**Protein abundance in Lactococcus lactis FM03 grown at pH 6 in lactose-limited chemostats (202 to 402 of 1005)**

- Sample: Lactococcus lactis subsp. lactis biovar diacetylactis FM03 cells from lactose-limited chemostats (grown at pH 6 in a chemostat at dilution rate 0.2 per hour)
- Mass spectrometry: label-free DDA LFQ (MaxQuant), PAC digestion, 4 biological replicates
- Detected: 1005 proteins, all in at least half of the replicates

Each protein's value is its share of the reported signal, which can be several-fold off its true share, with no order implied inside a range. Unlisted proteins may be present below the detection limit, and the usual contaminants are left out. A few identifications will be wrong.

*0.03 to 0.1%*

| id | description |
| --- | --- |
| ackA2 | Acetate kinase 2 |
| adk | Adenylate kinase |
| apt | Adenine phosphoribosyltransferase |
| argS | Arginine--tRNA ligase |
| aroA | 3-phosphoshikimate 1-carboxyvinyltransferase |
| aroB | 3-dehydroquinate synthase |
| aroC | Chorismate synthase |
| atpA | ATP synthase subunit alpha |
| atpD | ATP synthase subunit beta |
| clpE | ATP-dependent Clp protease ATP-binding subunit ClpE |
| codY | Global transcriptional regulator CodY |
| dapB | 4-hydroxy-tetrahydrodipicolinate reductase |
| dnaN | Beta sliding clamp |
| dut | Deoxyuridine 5'-triphosphate nucleotidohydrolase |
| fabH | Beta-ketoacyl-[acyl-carrier-protein] synthase III |
| ftsH | ATP-dependent zinc metalloprotease FtsH |
| galT | Galactose-1-phosphate uridylyltransferase |
| gap | Glyceraldehyde-3-phosphate dehydrogenase |
| gatB | Aspartyl/glutamyl-tRNA(Asn/Gln) amidotransferase subunit B |
| glgC | Glucose-1-phosphate adenylyltransferase |
| glmS | Glutamine--fructose-6-phosphate aminotransferase [isomerizing] |
| gltX | Glutamate--tRNA ligase |
| glyA | Serine hydroxymethyltransferase |
| lepA | Elongation factor 4 |
| nadE | NH(3)-dependent NAD(+) synthetase |
| NZ_MF150536.1_prot_WP_011669100.1_27 | PTS lactose/cellobiose transporter subunit IIA |
| NZ_MF150536.1_prot_WP_014567964.1_3 | hypothetical protein |
| NZ_MF150536.1_prot_WP_014573481.1_41 | oligopeptide ABC transporter substrate-binding protein |
| oppF | murein tripeptide/oligopeptide ABC transporter ATP-binding protein OppF |
| pepF | Oligoendopeptidase F homolog |
| pepN | Aminopeptidase N |
| pepX | Xaa-Pro dipeptidyl-peptidase |
| pheS | Phenylalanine--tRNA ligase alpha subunit |
| prs1 | Ribose-phosphate pyrophosphokinase 1 |
| prs2 | Putative ribose-phosphate pyrophosphokinase 2 |
| purA | Adenylosuccinate synthetase |
| purH | Bifunctional purine biosynthesis protein PurH |
| purQ | Phosphoribosylformylglycinamidine synthase subunit PurQ |
| pyrB | Aspartate carbamoyltransferase catalytic subunit |
| pyrG | CTP synthase |
| rnmV | Ribonuclease M5 |
| rny | Ribonuclease Y |
| rplK | Large ribosomal subunit protein uL11 |
| rpoA | DNA-directed RNA polymerase subunit alpha |
| rpoB | DNA-directed RNA polymerase subunit beta |
| rpoY | DNA-directed RNA polymerase subunit epsilon |
| rpsF | Small ribosomal subunit protein bS6 |
| serS | Serine--tRNA ligase |
| ssb2 | Single-stranded DNA-binding protein 2 |
| thrS | Threonine--tRNA ligase |
| topA | DNA topoisomerase 1 |
| ung | Uracil-DNA glycosylase |
| uvrA | UvrABC system protein A |
| valS | Valine--tRNA ligase |
| WP_003129416.1 | aspartate-semialdehyde dehydrogenase |
| WP_003129457.1 | DNA translocase FtsK |
| WP_003129459.1 | Cof-type HAD-IIB family hydrolase |
| WP_003129491.1 | Ohr family peroxiredoxin |
| WP_003129515.1 | flavodoxin |
| WP_003129539.1 | DUF3042 family protein |
| WP_003129594.1 | hypothetical protein |
| WP_003129828.1 | ribosome assembly RNA-binding protein YhbY |
| WP_003129955.1 | 30S ribosomal protein S17 |
| WP_003130101.1 | ROK family protein |
| WP_003130182.1 | branched-chain amino acid aminotransferase |
| WP_003130183.1 | sugar O-acetyltransferase |
| WP_003130379.1 | hypothetical protein |
| WP_003130398.1 | lactate utilization protein C |
| WP_003130402.1 | Cof-type HAD-IIB family hydrolase |
| WP_003130554.1 | translation initiation factor IF-1 |
| WP_003130588.1 | preprotein translocase subunit YajC |
| WP_003130682.1 | Gfo/Idh/MocA family oxidoreductase |
| WP_003130743.1 |  |
| WP_003130756.1 | response regulator transcription factor |
| WP_003130886.1 | phosphate ABC transporter ATP-binding protein PstB |
| WP_003130896.1 | PTS system mannose/fructose/sorbose family transporter subunit IID |
| WP_003130901.1 | LysM peptidoglycan-binding domain-containing protein |
| WP_003131027.1 | Asp23/Gls24 family envelope stress response protein |
| WP_003131184.1 | hypothetical protein |
| WP_003131459.1 | DUF4097 domain-containing protein |
| WP_003131466.1 | glucosamine-6-phosphate deaminase |
| WP_003131491.1 | hypothetical protein |
| WP_003131526.1 | tRNA (adenosine(37)-N6)-threonylcarbamoyltransferase complex ATPase subunit type 1 TsaE |
| WP_003131594.1 | DUF4479 and tRNA-binding domain-containing protein |
| WP_003131595.1 | thioredoxin family protein |
| WP_003131651.1 | peroxiredoxin |
| WP_003131680.1 | aminoacyl-tRNA deacylase |
| WP_003132028.1 | universal stress protein |
| WP_003132064.1 | flavocytochrome c |
| WP_003132066.1 | hypothetical protein |
| WP_003132256.1 | hypothetical protein |
| WP_003132289.1 | 3-deoxy-7-phosphoheptulonate synthase |
| WP_003132395.1 | 23S rRNA (guanosine(2251)-2-O)-methyltransferase RlmB |
| WP_003132414.1 | SPFH domain-containing protein |
| WP_003132469.1 | transcriptional regulator NrdR |
| WP_003132489.1 | YlxR family protein |
| WP_003132502.1 | ACP S-malonyltransferase |
| WP_003132521.1 | cysteine synthase A |
| WP_003132563.1 | Cof-type HAD-IIB family hydrolase |
| WP_003132587.1 | hypothetical protein |
| WP_003132766.1 | amino acid ABC transporter ATP-binding protein |
| WP_004254437.1 | FAD-dependent oxidoreductase |
| WP_004254538.1 | DNA starvation/stationary phase protection protein |
| WP_004254664.1 | U32 family peptidase |
| WP_004254893.1 | aldose 1-epimerase family protein |
| WP_004255019.1 | formate--tetrahydrofolate ligase |
| WP_004255207.1 | Fe-S cluster assembly protein SufB |
| WP_010905035.1 | septum formation initiator family protein |
| WP_010905078.1 | lipoate--protein ligase |
| WP_010905087.1 | ATP-binding cassette domain-containing protein |
| WP_010905129.1 | phosphoenolpyruvate--protein phosphotransferase |
| WP_010905141.1 | protein jag |
| WP_010905178.1 | YutD family protein |
| WP_010905193.1 | dTDP-4-dehydrorhamnose 3,5-epimerase family protein |
| WP_010905196.1 | dTDP-4-dehydrorhamnose reductase |
| WP_010905208.1 | NAD-dependent epimerase/dehydratase family protein |
| WP_010905252.1 | Gfo/Idh/MocA family oxidoreductase |
| WP_010905260.1 | 2,3,4,5-tetrahydropyridine-2,6-dicarboxylate N-acetyltransferase |
| WP_010905295.1 | peptide ABC transporter substrate-binding protein |
| WP_010905318.1 | 16S rRNA (cytidine(1402)-2-O)-methyltransferase |
| WP_010905338.1 | SHOCT domain-containing protein |
| WP_010905404.1 | hypothetical protein |
| WP_010905431.1 | peptide ABC transporter substrate-binding protein |
| WP_010905472.1 | ATP-dependent Clp protease ATP-binding subunit |
| WP_010905493.1 | acyl-CoA synthetase |
| WP_010905537.1 | flotillin family protein |
| WP_010905554.1 | beta-ketoacyl-ACP synthase II |
| WP_010905555.1 | acetyl-CoA carboxylase biotin carboxyl carrier protein |
| WP_010905642.1 | thioredoxin-disulfide reductase |
| WP_010905664.1 | permease-like cell division protein FtsX |
| WP_010905763.1 | DNA gyrase subunit A |
| WP_010905788.1 | ribosome biogenesis GTP-binding protein YihA/YsxC |
| WP_010905806.1 | acetolactate synthase AlsS |
| WP_010905884.1 | VOC family protein |
| WP_010906014.1 | 5-(carboxyamino)imidazole ribonucleotide synthase |
| WP_010906076.1 | Xaa-Pro peptidase family protein |
| WP_010906198.1 | DNA recombination protein RmuC |
| WP_010906199.1 | ribulose-phosphate 3-epimerase |
| WP_010906285.1 | VOC family protein |
| WP_010906306.1 | acetyltransferase |
| WP_010906347.1 | PDZ domain-containing protein |
| WP_010906400.1 | CHAP domain-containing protein |
| WP_010906422.1 | pur operon repressor |
| WP_010976689.1 | RepB family plasmid replication initiator protein |
| WP_017865032.1 | methionine adenosyltransferase |
| WP_017865107.1 | DEAD/DEAH box helicase |
| WP_021214466.1 | cyclopropane-fatty-acyl-phospholipid synthase family protein |
| WP_021214522.1 | hypothetical protein |
| WP_021214668.1 | alpha amylase C-terminal domain-containing protein |
| WP_021214845.1 | FAD-dependent oxidoreductase |
| WP_021214847.1 | PTS transporter subunit EIIC |
| WP_086383452.1 | peptide deformylase |
| WP_086383501.1 | amidophosphoribosyltransferase |
| WP_157661447.1 | glycosyltransferase family 4 protein |
| ybcG | Nucleoid-associated protein LL0120 |
| ycdB | Probable transcriptional regulatory protein YcdB |
| yejH | DegV domain-containing protein YejH |
| yjfJ | UPF0145 protein YjfJ |
| yjhD | UPF0210 protein YjhD |
| ylcA | UPF0291 protein YlaC |
| yteA | DegV domain-containing protein YteA |
| ywcC | Uncharacterized protein YwcC |

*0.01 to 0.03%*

| id | protein name |
| --- | --- |
| carB | Carbamoyl phosphate synthase large chain |
| divIB | Cell division protein DivIB |
| dtpT | Di-/tripeptide transporter |
| glyS | Glycine--tRNA ligase beta subunit |
| grpE | Protein GrpE |
| guaA | GMP synthase [glutamine-hydrolyzing] |
| nrdH | Glutaredoxin-like protein NrdH |
| WP_002339183.1 | plasmid mobilization relaxosome protein MobC |
| WP_003129442.1 | thioredoxin |
| WP_003130060.1 | YjjG family noncanonical pyrimidine nucleotidase |
| WP_003130512.1 | phosphopantothenate--cysteine ligase |
| WP_003130632.1 | sugar-phosphatase |
| WP_003130680.1 | peptide-methionine (S)-S-oxide reductase MsrA |
| WP_003130895.1 | DUF956 family protein |
| WP_004254746.1 | S4 domain-containing protein YaaA |
| WP_004255031.1 | amino acid ABC transporter ATP-binding protein |
| WP_010905026.1 | redox-regulated ATPase YchF |
| WP_010905281.1 | MetQ/NlpA family ABC transporter substrate-binding protein |
| WP_010905296.1 | DEAD/DEAH box helicase |
| WP_010905498.1 | pyruvate carboxylase |
| WP_010905542.1 | Veg family protein |
| WP_010905562.1 | methionine--tRNA ligase |
| WP_010905653.1 | oleate hydratase |
| WP_010905891.1 | fibronectin-binding domain-containing protein |
| WP_010905892.1 | ABC transporter ATP-binding protein |
| WP_010906003.1 | ABC transporter substrate-binding protein |
| WP_010906021.1 | phosphoribosylformylglycinamidine synthase subunit PurS |
| WP_010906140.1 | Fe-S cluster assembly protein SufD |
| WP_010906146.1 | polysaccharide biosynthesis protein |
| WP_010906194.1 | nitroreductase family protein |
| WP_010906355.1 | NAD(P)H-binding protein |
| WP_014570892.1 | replication initiation protein |
| WP_017865367.1 | AraC family transcriptional regulator |
| WP_021214503.1 | [citrate (pro-3S)-lyase] ligase |
| WP_021214549.1 | redox-sensing transcriptional repressor Rex |
| WP_021214557.1 | D-alanyl-D-alanine carboxypeptidase family protein |
| WP_021215006.1 | phenylalanine--tRNA ligase subunit beta |
| WP_032941300.1 | 23S rRNA (uracil(1939)-C(5))-methyltransferase RlmD |
| WP_086383578.1 | Wzz/FepE/Etk N-terminal domain-containing protein |